mod, DNA-binding protein modulo in Drosophila melanogaster

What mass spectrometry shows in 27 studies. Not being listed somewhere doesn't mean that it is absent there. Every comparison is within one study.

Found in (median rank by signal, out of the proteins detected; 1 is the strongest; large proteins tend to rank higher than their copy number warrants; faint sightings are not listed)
S2 cells (Drosophila melanogaster with Cricket paralysis virus) [no. 74 of 1400 (1 study)]
S2 cells [no. 79 of 1400 (1 study)]
S2R+ cells [no. 140 of 4200 (1 study)]
trachea [no. 240 of 700 (1 study)]
embryo [no. 390 of 1600 (1 study)]
testis [no. 740 of 5700 (1 study)]
prepupa [no. 880 of 6900 (1 study)]
larva [no. 800 of 5100 (2 studies, 600 to 1000)]
male accessory gland [no. 520 of 1500 (1 study)]
midgut [no. 590 of 1900 (2 studies, 470 to 720)]
preblastoderm embryo extract [no. 710 of 2500 (1 study)]
whole body [no. 940 of 3100 (3 studies, 360 to 1200)]
head [no. 1100 of 4600 (4 studies, 260 to 1600)]
flight muscle [no. 860 of 2200 (1 study)]
female reproductive tract [no. 860 of 1700 (1 study)]

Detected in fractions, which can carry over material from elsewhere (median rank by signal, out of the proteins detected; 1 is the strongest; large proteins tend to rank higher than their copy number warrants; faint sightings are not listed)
L2-4 cells, final pellet [no. 16 of 3300 (1 study)]
ovarian somatic cells, chromatin [no. 14 of 690 (1 study)]
Kc167 cells, nucleus [no. 65 of 3600 (1 study)]
L2-4 cells, chromatin [no. 93 of 3400 (1 study)]
L2-4 cells, soluble nuclear extract [no. 160 of 3800 (1 study)]
L2-4 cells, membranes [no. 180 of 3900 (1 study)]
L2-4 cells, cytoplasm [no. 180 of 3300 (1 study)]
embryo, nucleus [no. 200 of 3600 (1 study)]
S2 cells, lipid droplets [no. 270 of 4100 (1 study)]

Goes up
indirect flight muscles of adult Drosophila melanogaster; salm knockdown vs wild type: 1.6x (n=2)

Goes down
whole third instar Drosophila melanogaster larvae; heterozygous atg2 mutation vs mtDNA mutator alone: 1.8x (n=4)

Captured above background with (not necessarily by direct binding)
anti-protein A pull-downs from cryo-milled Drosophila melanogaster embryos; NTAP-Ph pull-down vs mock pull-down: 2.4x (n=3)
anti-FLAG pull-downs from Drosophila melanogaster S2 cells; Flag-Blanks pull-down vs untagged parental cells: quantified only in Flag-Blanks (n=3)
nucleic acid affinity pull-downs from lysates of Drosophila melanogaster S2 cells; poly(A:U) vs poly(U): 9.5x (n=3)
GFP-trap pull-downs from Drosophila S2R+ cells; Myc-GFP-Hakai long pull-down vs Myc-GFP alone: quantified only in Hakai long (n=2)
GFP-trap pull-downs from Drosophila S2R+ cells; Myc-GFP-Hakai short pull-down vs Myc-GFP alone: quantified only in Hakai short (n=2)